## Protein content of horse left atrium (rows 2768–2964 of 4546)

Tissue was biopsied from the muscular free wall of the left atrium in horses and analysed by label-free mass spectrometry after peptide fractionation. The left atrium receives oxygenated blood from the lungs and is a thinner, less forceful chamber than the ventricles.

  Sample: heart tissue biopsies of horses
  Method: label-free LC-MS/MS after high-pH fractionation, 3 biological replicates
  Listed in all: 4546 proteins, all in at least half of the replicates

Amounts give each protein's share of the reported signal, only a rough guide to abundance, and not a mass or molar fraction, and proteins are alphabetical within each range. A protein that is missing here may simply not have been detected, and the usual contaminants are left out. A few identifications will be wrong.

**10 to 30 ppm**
Gene	Protein
AARS2	alanyl-tRNA synthetase 2, mitochondrial
ACE	Uncharacterized protein
ACTN3	Equus caballus actinin, alpha 3 (ACTN3), mRNA.
ANKRD13A	ankyrin repeat domain 13A
ANP32E	Acidic leucine-rich nuclear phosphoprotein 32 family member E-like protein
ARFGAP3	ADP-ribosylation factor GTPase activating protein 3
ARFIP1	ADP-ribosylation factor interacting protein 1
ARHGEF12	Rho guanine nucleotide exchange factor (GEF) 12
ARSB	arylsulfatase B
ASB14	ankyrin repeat and SOCS box containing 14
ASPN	asporin
ATP2B1	Uncharacterized protein
ATP6AP1	ATPase, H+ transporting, lysosomal accessory protein 1
ATP6V0A1	ATPase, H+ transporting, lysosomal V0 subunit a1
BABAM2	brain and reproductive organ-expressed (TNFRSF1A modulator)
BAG5	BAG family molecular chaperone regulator-like protein
BCLAF1	BCL2-associated transcription factor 1
BID	BH3 interacting domain death agonist
BIRC6	baculoviral IAP repeat containing 6
BNIP3	BCL2/adenovirus E1B 19kDa interacting protein 3
BRD4	bromodomain containing 4
C5orf51	chromosome 5 open reading frame 51
CAMLG	calcium modulating ligand
CARNS1	carnosine synthase 1
CC2D1A	coiled-coil and C2 domain containing 1A
CCDC25	coiled-coil domain containing 25
CD38	CD38 molecule
CD47	CD47 molecule
CDC123	Cell division cycle protein 123-like protein-like protein
CDC42BPA	CDC42 binding protein kinase alpha (DMPK-like)
CDH5	cadherin 5, type 2 (vascular endothelium)
CELF1	CUGBP, Elav-like family member 1
CHD4	chromodomain helicase DNA binding protein 4
CHGB	chromogranin B (secretogranin 1)
CHL1	cell adhesion molecule L1-like
CHORDC1	cysteine and histidine-rich domain (CHORD) containing 1
CHTOP	chromatin target of PRMT1
CMAS	cytidine monophosphate N-acetylneuraminic acid synthetase
COBLL1	cordon-bleu WH2 repeat protein-like 1
COPG2	coatomer protein complex, subunit gamma 2
COPS7B	COP9 signalosome subunit 7B
COX16	COX16 cytochrome c oxidase assembly homolog (S. cerevisiae)
CPD	carboxypeptidase D
CPPED1	calcineurin-like phosphoesterase domain containing 1
CTPS1	CTP synthase 1
DCUN1D1	DCN1, defective in cullin neddylation 1, domain containing 1
DDX23	DEAD (Asp-Glu-Ala-Asp) box polypeptide 23
DFFA	DNA fragmentation factor, 45kDa, alpha polypeptide
DKC1	dyskeratosis congenita 1, dyskerin
DNAJC10	DnaJ (Hsp40) homolog, subfamily C, member 10
DNAJC2	DnaJ (Hsp40) homolog, subfamily C, member 2
DNAJC28	Equus caballus DnaJ (Hsp40) homolog, subfamily C, member 28 (DNAJC28), mRNA.
DPY30	dpy-30 homolog (C. elegans)
DSCR3	Down syndrome critical region gene 3
EARS2	glutamyl-tRNA synthetase 2, mitochondrial
ECI2	enoyl-CoA delta isomerase 2
EIF2B2	eukaryotic translation initiation factor 2B, subunit 2 beta, 39kDa
EIF2B4	eukaryotic translation initiation factor 2B, subunit 4 delta, 67kDa
EIF4G3	eukaryotic translation initiation factor 4 gamma, 3
EMC8	ER membrane protein complex subunit 8
ENSECAG00000003616	Uncharacterized protein
ENSECAG00000009005	Uncharacterized protein
ENSECAG00000009794	Uncharacterized protein
ENSECAG00000010615	Uncharacterized protein
ENSECAG00000017935	Oxysterol-binding protein
ENSECAG00000019567	Uncharacterized protein
ENSECAG00000021671	Uncharacterized protein
ENSECAG00000024305	Reticulon
EPS15	epidermal growth factor receptor pathway substrate 15
ERBIN	erbb2 interacting protein
FAM177A1	family with sequence similarity 177, member A1
FARP1	FERM, RhoGEF (ARHGEF) and pleckstrin domain protein 1 (chondrocyte-derived)
FKBP15	FK506 binding protein 15, 133kDa
FRY	furry homolog (Drosophila)
GBA	glucosidase, beta, acid
GBA2	glucosidase, beta (bile acid) 2
GEMIN5	gem (nuclear organelle) associated protein 5
GLIPR2	GLI pathogenesis-related 2
GMPPA	GDP-mannose pyrophosphorylase A
GNS	glucosamine (N-acetyl)-6-sulfatase
GOLIM4	golgi integral membrane protein 4
GPX7	glutathione peroxidase 7
GRK2	Uncharacterized protein
GSDMD	gasdermin D
GTPBP10	GTP-binding protein 10 (putative)
GUCY1B3	guanylate cyclase 1, soluble, beta 3
HABP4	hyaluronan binding protein 4
HACD3	protein tyrosine phosphatase-like A domain containing 1
HAX1	HCLS1-associated protein X-1-like protein
HPCAL1	hippocalcin-like 1
HRAS	Harvey rat sarcoma viral oncogene homolog
HSBP1	heat shock factor binding protein 1
HSPBP1	HSPA (heat shock 70kDa) binding protein, cytoplasmic cochaperone 1
IDO1	indoleamine 2,3-dioxygenase 1
JPT2	hematological and neurological expressed 1-like
KCTD12	potassium channel tetramerization domain containing 12
KIF1BP	
L1CAM	L1 cell adhesion molecule
LAMTOR2	late endosomal/lysosomal adaptor, MAPK and MTOR activator 2
LRRC57	leucine rich repeat containing 57
LTBP4	latent transforming growth factor beta binding protein 4
LYZ	lysozyme
MAGOH	mago-nashi homolog, proliferation-associated (Drosophila)
MAIP1	chromosome 2 open reading frame 47
MAN2B1	Uncharacterized protein
MCFD2	multiple coagulation factor deficiency 2
MCU	mitochondrial calcium uniporter
MESD	mesoderm development candidate 2
MICALL1	MICAL-like 1
MIEF1	mitochondrial elongation factor 1
MOB4	HSPE1-MOB4 readthrough
MRAS	muscle RAS oncogene homolog
MRC2	mannose receptor, C type 2
MRPL19	mitochondrial ribosomal protein L19
MRPL53	mitochondrial ribosomal protein L53
MT-ND2	NADH-ubiquinone oxidoreductase chain 2
MTMR6	myotubularin related protein 6
NECTIN2	poliovirus receptor-related 2 (herpesvirus entry mediator B)
NPC2	Niemann-Pick disease, type C2
NUBP1	nucleotide binding protein 1
NUDT4	nudix (nucleoside diphosphate linked moiety X)-type motif 4
OSBPL3	oxysterol binding protein-like 3
OTUD6B	OTU domain containing 6B
PBLD	phenazine biosynthesis-like protein domain containing
PDCD4	programmed cell death 4 (neoplastic transformation inhibitor)
PDE12	phosphodiesterase 12
PDK4	pyruvate dehydrogenase kinase, isozyme 4
PDXDC1	pyridoxal-dependent decarboxylase domain containing 1
PELO	pelota homolog (Drosophila)
PEX14	peroxisomal biogenesis factor 14
PGM2L1	phosphoglucomutase 2-like 1
PIP4K2C	phosphatidylinositol-5-phosphate 4-kinase, type II, gamma
PKIG	protein kinase (cAMP-dependent, catalytic) inhibitor gamma
PLEKHA2	pleckstrin homology domain containing, family A (phosphoinositide binding specific) member 2
PLEKHG3	pleckstrin homology domain containing, family G (with RhoGef domain) member 3
PLEKHO2	Uncharacterized protein
PLPP7	phosphatidic acid phosphatase type 2 domain containing 3
PON2	paraoxonase 2
PPP1R14C	protein phosphatase 1, regulatory (inhibitor) subunit 14C
PPP3CB	protein phosphatase 3, catalytic subunit, beta isozyme
PPP6C	protein phosphatase 6, catalytic subunit
PROC	Vitamin K-dependent protein C
PRPF6	pre-mRNA processing factor 6
PRRC2A	proline-rich coiled-coil 2A
PTGS1	Equus caballus prostaglandin-endoperoxide synthase 1 (prostaglandin G/H synthase and cyclooxygenase) (PTGS1), mRNA.
PUDP	haloacid dehalogenase-like hydrolase domain containing 1
RAB35	RAB35, member RAS oncogene family
RBBP4	retinoblastoma binding protein 4
RBM26	RNA binding motif protein 26
RBM4	RNA binding motif protein 4
RHEB	Ras homolog enriched in brain
RILPL1	Rab interacting lysosomal protein-like 1
RNASE4	Ribonuclease A B1
RPAP3	RNA polymerase II associated protein 3
SACM1L	SAC1 suppressor of actin mutations 1-like (yeast)
SBF1	SET binding factor 1
SBK2	SH3 domain binding kinase family, member 2
SELENOP	Equus caballus selenoprotein P, plasma, 1 (SEPP1), mRNA.
SETD3	SET domain containing 3
SLC25A21	solute carrier family 25 (mitochondrial oxoadipate carrier), member 21
SLC30A9	solute carrier family 30 (zinc transporter), member 9
SNX27	sorting nexin family member 27
SPTBN2	spectrin, beta, non-erythrocytic 2
SSPN	sarcospan
STMN2	stathmin 2
STX12	syntaxin 12
TAF15	TAF15 RNA polymerase II, TATA box binding protein (TBP)-associated factor, 68kDa
TBC1D15	TBC1 domain family, member 15
TECR	trans-2,3-enoyl-CoA reductase
TEFM	transcription elongation factor, mitochondrial
THNSL2	threonine synthase-like 2 (S. cerevisiae)
TMEM11	transmembrane protein 11
TMEM119	transmembrane protein 119
TMEM30A	transmembrane protein 30A
TMEM40	transmembrane protein 40
TNFAIP8L3	tumor necrosis factor, alpha-induced protein 8-like 3
TNKS1BP1	Uncharacterized protein
TNS3	tensin 3
TRAPPC8	trafficking protein particle complex 8
TSSC1	tumor suppressing subtransferable candidate 1
TXNDC9	thioredoxin domain containing 9
UAP1L1	UDP-N-acetylglucosamine pyrophosphorylase 1 like 1
UBAP2	ubiquitin associated protein 2
UBXN10	UBX domain protein 10
UNG	uracil-DNA glycosylase
UQCC3	ubiquinol-cytochrome c reductase complex assembly factor 3
VARS2	valyl-tRNA synthetase 2, mitochondrial
VPS37A	vacuolar protein sorting 37 homolog A (S. cerevisiae)
VSNL1	visinin-like 1
WDR13	WD repeat domain 13
XPO7	exportin 7
YBX3	Y box binding protein 3
YME1L1	YME1-like 1 ATPase
ZC2HC1A	zinc finger, C2HC-type containing 1A
ZC3H14	zinc finger CCCH-type containing 14
ZFYVE16	zinc finger, FYVE domain containing 16
ZPR1	ZPR1 zinc finger